Title: Rattus norvegicus Zfp57, Zinc finger protein 57

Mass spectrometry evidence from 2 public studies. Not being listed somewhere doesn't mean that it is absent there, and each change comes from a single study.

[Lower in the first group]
- NHE6 knockout vs wild type — hippocampus of 8.5-month-old male rats — 1.5× (n=7)
- 3 days of differentiation vs undifferentiated myoblasts — membrane-enriched fraction of rat L6 myoblast cell line differentiated into myotubes — 1.4× (n=3)
- 7-day myotubes vs undifferentiated myoblasts — membrane-enriched fraction of rat L6 myoblast cell line differentiated into myotubes — 1.8× (n=3)